VPS37-1 (Vacuolar protein-sorting-associated protein 37 homolog 1) in Arabidopsis thaliana

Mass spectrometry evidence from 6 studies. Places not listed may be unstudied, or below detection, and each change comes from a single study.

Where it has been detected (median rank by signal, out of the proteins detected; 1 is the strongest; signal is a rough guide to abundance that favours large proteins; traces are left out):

• whole plant — no. 4300 of 10000 (1 study)
• root — no. 5200 of 7800 (2 studies, 4900 to 5500)

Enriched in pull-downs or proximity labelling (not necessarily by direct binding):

• streptavidin pull-downs from biotin-treated 7-day-old Arabidopsis thaliana seedlings | GBPL3-TurboID-3HA pull-down vs wild-type control pull-down | quantified only in GBPL3 bait (n=2)
• anti-GFP pull-downs from Arabidopsis thaliana seedlings | GFP-FREE1 pull-down vs GFP alone | quantified only in GFP-FREE1 (n=3)
• streptavidin pull-downs of biotinylated proteins from 4-day-old Arabidopsis thaliana seedlings | PNET1-TurboID pull-down vs wild type | quantified only in PNET1-TurboID (n=2)